## ash-2 – Set1/Ash2 histone methyltransferase complex subunit ash-2 in Caenorhabditis elegans

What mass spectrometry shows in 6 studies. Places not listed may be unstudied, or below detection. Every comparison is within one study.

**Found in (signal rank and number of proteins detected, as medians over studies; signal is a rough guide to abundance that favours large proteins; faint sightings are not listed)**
• whole animal	#3300 of 6000 (1 study)
• young adult	#3600 of 5400 (1 study)
• whole organism	#3600 of 5300 (1 study)
• L4 larva	#4100 of 6000 (1 study)

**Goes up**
• insoluble protein aggregates from Caenorhabditis elegans | day 6 vs day 0, wild type | 4.6× (n=3)

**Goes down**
• soluble fraction of lysate from non-synchronized hsp-17 deletion Caenorhabditis elegans heated at 37 °C | added Hsp17 vs no added chaperone | 2× (n=4)
• soluble fraction of lysate from non-synchronized hsp-17 deletion Caenorhabditis elegans heated at 37 °C | added Sip1 vs no added chaperone | 1.5× (n=4)
• 1-day-old adult Caenorhabditis elegans wild-type worms | cisplatin (300 ug/ml, 6 h) vs untreated | 1.4× (n=4)